== UCK2 (Uridine-cytidine kinase 2), Homo sapiens (entries 1 to 217 of 653) ==

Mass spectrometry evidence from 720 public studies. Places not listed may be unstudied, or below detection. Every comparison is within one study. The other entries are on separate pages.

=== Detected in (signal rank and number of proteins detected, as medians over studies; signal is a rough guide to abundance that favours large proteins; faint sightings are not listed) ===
  iPSC-derived midbrain progenitor cells	no. 240 of 6700 (1 study)
  OV81.2 cells	no. 550 of 7200 (1 study)
  HEK293 Flp-In cells	no. 980 of 8400 (1 study)
  lymphoma cell lines	no. 1000 of 9100 (1 study)
  1321N1 cells	no. 1100 of 11000 (1 study)
  SK-MEL-147 cells	no. 1100 of 8000 (1 study)
  BLM cells	no. 1200 of 7700 (1 study)
  A2780 cells	no. 1200 of 7300 (3 studies, 1000 to 1500)
  MM6 cells	no. 1100 of 5900 (1 study)
  OPM-2 cells	no. 1300 of 8100 (1 study)
  PL-21 cells	no. 1100 of 5700 (1 study)
  SK-N-BE(2)-C cells	no. 1000 of 4700 (1 study)
  A549-ACE2 cells (Homo sapiens with Severe acute respiratory syndrome-related coronavirus)	no. 1200 of 5700 (1 study)
  Flp-In 293 cells	no. 1400 of 7700 (1 study)
  A549-ACE2 cells (Homo sapiens with Severe acute respiratory syndrome coronavirus 2)	no. 1200 of 5700 (3 studies, 860 to 1800)
  A375R cells	no. 1200 of 5600 (1 study)
  A549-ACE2 cells	no. 1200 of 5700 (3 studies, 880 to 1700)
  HUVEC-CS cells	no. 1300 of 5900 (1 study)
  Mono-Mac-6 cells	no. 1300 of 6000 (1 study)
  LP-1 cells	no. 1500 of 8100 (1 study)
  NCI-H1975 cells	no. 1600 of 7900 (1 study)
  prostate cancer cells	no. 1400 of 5800 (2 studies, 1200 to 1600)
  SK-MEL-2 cells	no. 1500 of 6600 (1 study)
  HCT-15 cells	no. 1400 of 5900 (2 studies, 1100 to 1700)
  pancreatic cancer cells	no. 1600 of 7000 (2 studies, 1000 to 2000)
  AC16 cells	no. 1500 of 6500 (2 studies)
  HAP1 cells	no. 1600 of 7100 (11 studies, middle half 1300 to 2300)
  Huh1 cells	no. 1400 of 5900 (2 studies, 1200 to 1700)
  KM12C cells	no. 1600 of 6800 (1 study)
  UT-7 cells	no. 1500 of 5900 (1 study)
  HEK293A cells	no. 1300 of 4400 (1 study)
  OE19 cells	no. 1100 of 3200 (1 study)
  SIG-M5 cells	no. 1500 of 5800 (1 study)
  ES-2 cells	no. 1400 of 4800 (1 study)
  Jurkat cells	no. 1500 of 5900 (18 studies, middle half 1400 to 2000)
  SU-DIPGXIII cells	no. 1000 of 2600 (1 study)
  HT-29 cells	no. 1700 of 7500 (5 studies, 1400 to 2400)
  PLB-985 cells	no. 1500 of 5900 (1 study)
  HT-1080 cells	no. 1400 of 5000 (5 studies, 900 to 2700)
  QBI-293 cells	no. 1700 of 7000 (1 study)
  DU145 cells	no. 1600 of 6200 (2 studies, 1600 to 1700)
  iPS cells	no. 1800 of 7100 (2 studies, 850 to 2700)
  WPMY-1 cells	no. 1200 of 3100 (1 study)
  ChiPS4 cells	no. 1300 of 3900 (1 study)
  RS4;11 cells	no. 1600 of 5800 (1 study)
  KG-1 cells	no. 1700 of 6000 (1 study)
  hESC-derived organoids	no. 1800 of 7200 (1 study)
  SKM-1 cells	no. 1700 of 6000 (1 study)
  JHOC-5 cells	no. 1800 of 6900 (2 studies, 1500 to 2100)
  SK-N-BE(2) cells	no. 1800 of 6600 (2 studies, 980 to 2600)
  KM12SM cells	no. 1800 of 6700 (1 study)
  22Rv1 cells	no. 1600 of 5100 (8 studies, middle half 1000 to 2200)
  OCI-AML5 cells	no. 1700 of 5900 (1 study)
  HEK293 cells	no. 1700 of 6000 (43 studies, middle half 1400 to 2300)
  OCI cells	no. 1200 of 2900 (1 study)
  T-REx-293 cells	no. 1900 of 7100 (2 studies, 1500 to 2200)
  PSN1 cells	no. 2100 of 8900 (1 study)
  A375 cells	no. 1700 of 5900 (12 studies, middle half 1300 to 2300)
  hematopoietic stem cells	no. 1300 of 3500 (1 study)
  HPNE cells	no. 1600 of 4900 (1 study)
  HL-60 cells	no. 1700 of 5500 (4 studies, 1200 to 3100)
  hTERT-BJ-5ta fibroblasts	no. 1100 of 2300 (1 study)
  A549 cells (Homo sapiens with Simian adenovirus Y25 with Severe acute respiratory syndrome coronavirus 2)	no. 1800 of 6400 (1 study)
  LUHMES cells	no. 1600 of 4700 (2 studies, 1300 to 1800)
  SW620 cells	no. 1900 of 6700 (4 studies, 1600 to 2900)
  BE(2)-C cells	no. 1700 of 5400 (2 studies, 1600 to 1800)
  LS174T cells	no. 1600 of 4700 (2 studies, 1500 to 1700)
  A549 cells	no. 1900 of 6500 (24 studies, middle half 1700 to 2300)
  OV231 cells	no. 2000 of 7200 (1 study)
  143B cells	no. 1600 of 4500 (1 study)
  A549 cells (Homo sapiens with Influenza B virus)	no. 1700 of 5300 (1 study)
  MFM223 and MDA-MB-231 cells	no. 1900 of 6900 (1 study)
  trophectoderm-like cells	no. 2200 of 8600 (1 study)
  neuroblastoma cells	no. 1500 of 3800 (1 study)
  GSC456 glioblastoma stem cells	no. 2000 of 7000 (1 study)
  RPE1 cells	no. 1600 of 4600 (3 studies, 1500 to 2900)
  RKO cells	no. 1700 of 5200 (9 studies, middle half 1600 to 1900)
  MelJuSo cells	no. 2000 of 6700 (1 study)
  DLD-1 cells	no. 2000 of 6600 (5 studies, 1600 to 2500)
  SW480 cells	no. 2000 of 6700 (8 studies, middle half 1600 to 2200)
  SD-1 cells	no. 1800 of 5700 (1 study)
  HEK293T cells	no. 1800 of 5500 (41 studies, middle half 1300 to 2200)
  HEL92.1.7 cells	no. 1900 of 5800 (1 study)
  induced pluripotent stem cells	no. 2100 of 7500 (16 studies, middle half 1700 to 2500)
  cultured cancer cells	no. 2300 of 8300 (1 study)
  U1 cells (Homo sapiens with Human immunodeficiency virus 1)	no. 2000 of 6400 (1 study)
  U937 cells	no. 1800 of 5400 (6 studies, 1300 to 3400)
  LX-2 cells	no. 2200 of 7300 (2 studies, 1900 to 2400)
  Ramos cells	no. 1700 of 4500 (5 studies, 1100 to 2900)
  OECM-1 cells	no. 2100 of 6700 (1 study)
  EOL-1 cells	no. 1900 of 5900 (1 study)
  MIA PaCa-2 cells	no. 2000 of 6100 (9 studies, middle half 1300 to 2800)
  MOLM-13 cells	no. 1900 of 5800 (3 studies, 800 to 2700)
  THP-1 cells	no. 1900 of 5500 (12 studies, middle half 1700 to 2500)
  HCT116 cells	no. 1900 of 5700 (27 studies, middle half 1600 to 2600)
  C-28/I2 cells	no. 1600 of 3800 (1 study)
  SUM159PT cells	no. 2000 of 6000 (4 studies, 1300 to 2200)
  MCF10A cells	no. 2200 of 7300 (4 studies, 1300 to 3200)
  HFFF2 cells (Homo sapiens with Human betaherpesvirus 5)	no. 2200 of 6800 (1 study)
  NCI-H2030 cells	no. 2000 of 5600 (2 studies, 1700 to 2200)
  H9 embryonic stem cells	no. 1800 of 4600 (1 study)
  SCC61 cells	no. 1500 of 3300 (1 study)
  A549 cells (Homo sapiens with Human adenovirus C serotype 5)	no. 2000 of 5600 (1 study)
  CHLA-266 cells	no. 1400 of 2700 (1 study)
  MD55A3 cells	no. 2300 of 7700 (1 study)
  OCI-AML3 cells	no. 1700 of 4300 (3 studies, 900 to 2500)
  A549 cells (Homo sapiens with Influenza A virus)	no. 2200 of 7100 (4 studies, 2000 to 4100)
  JeKo-1 cells	no. 2000 of 5500 (1 study)
  JSQ-3 cells	no. 1500 of 3300 (1 study)
  CCRF-CEM cells	no. 1600 of 3600 (1 study)
  NCI-H1650 cells	no. 1500 of 3300 (1 study)
  HaCaT cells	no. 2300 of 7100 (4 studies, 960 to 2800)
  A1847 cells	no. 1800 of 4400 (1 study)
  SW1463 cells	no. 2500 of 8600 (1 study)
  MRC-5 cells	no. 1600 of 3500 (1 study)
  MV4-11 cells	no. 2200 of 6300 (6 studies, 1200 to 3100)
  N/TERT keratinocytes	no. 1900 of 4700 (1 study)
  T24 cells	no. 2100 of 5700 (3 studies, 1400 to 3600)
  melanoma	no. 2300 of 7400 (2 studies, 1400 to 3200)
  A431 cells	no. 2400 of 7900 (3 studies, 2200 to 2600)
  H1299 cells	no. 2300 of 7300 (3 studies, 1700 to 2500)
  U-87 MG cells	no. 2400 of 7900 (2 studies, 2100 to 2800)
  H1975 cells	no. 1500 of 3000 (1 study)
  AML cells	no. 2100 of 5700 (3 studies, 1800 to 2900)
  MDA-MB-231 cells	no. 2100 of 5600 (25 studies, middle half 1700 to 2800)
  SK-N-BE(2) cells (Homo sapiens with Human alphaherpesvirus 3)	no. 2100 of 5600 (1 study)
  cancer cell lines	no. 2300 of 6900 (2 studies, 1900 to 2700)
  NT2-D1 cells	no. 1900 of 4800 (1 study)
  ME-1 cells	no. 2100 of 5800 (1 study)
  Panc-1 cells	no. 2200 of 6600 (5 studies, 1700 to 3200)
  IMR-90 cells	no. 2400 of 7500 (1 study)
  MO3.13 cells	no. 1600 of 3200 (1 study)
  hTERT RPE-1 cells	no. 2300 of 7100 (3 studies, 840 to 4600)
  HBEC3-KT cells	no. 1900 of 4600 (1 study)
  LS1034 cells	no. 2500 of 7900 (1 study)
  SQ20B cells	no. 1600 of 3200 (1 study)
  SUP-T1 cells	no. 1400 of 2700 (2 studies, 1200 to 1700)
  KG-1a cells	no. 2200 of 6000 (1 study)
  Merkel cell carcinoma xenograft tumor (Homo sapiens with Mus musculus)	no. 2900 of 11000 (1 study)
  NIH:OVCAR-3 cells	no. 2000 of 4900 (1 study)
  WM239A cells	no. 2400 of 7200 (1 study)
  HFF-1 cells	no. 2300 of 6500 (2 studies, 1500 to 3100)
  AC16 cells (Homo sapiens with Severe acute respiratory syndrome coronavirus 2)	no. 1900 of 4400 (1 study)
  LN-229 cells	no. 1500 of 2900 (1 study)
  BJ-5ta cells	no. 2300 of 6400 (1 study)
  HMC3 cells	no. 2600 of 8100 (2 studies, 1900 to 3200)
  imBMEP-A cells	no. 1700 of 3500 (1 study)
  HMy2.C1R cells	no. 2500 of 7700 (1 study)
  HPB-ALL cells	no. 1600 of 3200 (1 study)
  EA.hy926 cells	no. 2600 of 7900 (2 studies, 2500 to 2700)
  MM.1S cells	no. 2200 of 5900 (5 studies, 2200 to 3300)
  THP-1 cells (Homo sapiens with Semliki Forest virus)	no. 2100 of 4900 (1 study)
  H4 neuroglioma cells	no. 1700 of 3500 (1 study)
  P12-ICHIKAWA cells	no. 1700 of 3300 (1 study)
  K562 cells	no. 2300 of 6000 (22 studies, middle half 1700 to 2700)
  MOLT-16 cells	no. 1700 of 3400 (1 study)
  NB4 cells	no. 2300 of 6000 (1 study)
  brain microvascular endothelial cells	no. 2100 of 5100 (4 studies, 210 to 2600)
  MCF-7 cells	no. 2500 of 6900 (15 studies, middle half 2000 to 3400)
  ALL-SIL cells	no. 1700 of 3300 (1 study)
  embryoid bodies	no. 2500 of 7200 (1 study)
  PEER cells	no. 1700 of 3400 (1 study)
  RPMI-8226 cells	no. 2400 of 6200 (2 studies, 2000 to 2700)
  pluripotent stem cells	no. 2300 of 5600 (1 study)
  colon cancer cells	no. 2400 of 6100 (1 study)
  GP2d cells	no. 2400 of 6200 (1 study)
  UM-UC-3 cells	no. 1900 of 4100 (2 studies, 1800 to 2100)
  H460 cells	no. 2100 of 4800 (2 studies, 1100 to 3000)
  OCI-AML2 cells	no. 2200 of 5200 (2 studies, 1900 to 2500)
  iPSC-derived cardiomyocyte differentiation culture	no. 2000 of 4400 (1 study)
  C1R cells	no. 1400 of 2200 (1 study)
  LOUCY cells	no. 1900 of 3600 (1 study)
  OVCAR-8 cells	no. 2400 of 6300 (2 studies, 2300 to 2600)
  NCI-H929 cells	no. 2800 of 8500 (1 study)
  BT-474 cells	no. 2400 of 5800 (4 studies, 1500 to 3900)
  U2OS cells	no. 2500 of 6600 (13 studies, middle half 1900 to 3000)
  HD-MB03 cells	no. 2000 of 4300 (2 studies, 1500 to 2500)
  Flp-In T-REx 293 cells	no. 2800 of 8300 (1 study)
  OVCAR-3 cells	no. 2900 of 8700 (2 studies, 2100 to 3700)
  tumor pericytes	no. 2300 of 5600 (1 study)
  ML-2 cells	no. 2400 of 5800 (1 study)
  cholangiocytes	no. 2700 of 7500 (1 study)
  stem cell-derived cerebral organoids	no. 2400 of 5600 (1 study)
  A673 cells	no. 2500 of 6300 (1 study)
  LM3 cells	no. 2300 of 5300 (1 study)
  KARPAS-45 cells	no. 1800 of 3400 (1 study)
  SaOS-2 cells	no. 2300 of 5400 (2 studies, 1500 to 3100)
  HPDE cells	no. 1600 of 2500 (1 study)
  Huh7 xenograft tumor (Homo sapiens with Mus musculus)	no. 2100 of 4400 (1 study)
  H1944 cells	no. 1600 of 2700 (1 study)
  skin tumor	no. 2600 of 6500 (1 study)
  HMEC-1 cells	no. 1800 of 3300 (1 study)
  T cells	no. 2100 of 4200 (6 studies, 800 to 3000)
  LNCaP cells	no. 2600 of 6300 (5 studies, 2300 to 3300)
  Caki-1 cells	no. 1500 of 2200 (1 study)
  SeAx cells	no. 1900 of 3500 (1 study)
  IGROV1 cells	no. 2300 of 5200 (1 study)
  Huh7 cells	no. 2800 of 7600 (7 studies, 2400 to 5100)
  SF188 cells	no. 1700 of 2800 (1 study)
  colorectal cancer organoids	no. 2600 of 6300 (2 studies, 1800 to 3400)
  HepG2 cells	no. 2700 of 6700 (17 studies, middle half 2400 to 3700)
  MDA-MB-468 cells	no. 2700 of 6700 (3 studies, 1500 to 3300)
  HSB-2 cells	no. 1900 of 3300 (1 study)
  HGEK-16 gingival keratinocytes (Homo sapiens with Aggregatibacter aphrophilus)	no. 1900 of 3300 (1 study)
  SW48 cells	no. 1900 of 3400 (1 study)
  A431/CCKBR cells	no. 2000 of 3500 (1 study)
  leukemic stem/progenitor cells	no. 2900 of 7800 (1 study)
  neural stem cells	no. 3000 of 8400 (2 studies, 3000 to 3100)
  AGS cells	no. 2400 of 5300 (3 studies, 2200 to 3300)
  HGEK-16 gingival keratinocytes (Homo sapiens with Aggregatibacter aphrophilus with Aggregatibacter actinomycetemcomitans)	no. 1900 of 3300 (1 study)
  MEG-01 cells	no. 2900 of 7400 (1 study)
  SUIT-2 cells	no. 1700 of 2500 (1 study)
  HLE-B3 cells	no. 2300 of 4600 (1 study)
  jejunal enteroids	no. 2800 of 6700 (1 study)
  BT40 cells	no. 2300 of 4600 (1 study)
  RERF-LC-KJ cells	no. 2000 of 3300 (1 study)
  fibroblasts	no. 2800 of 6800 (3 studies, 1900 to 4400)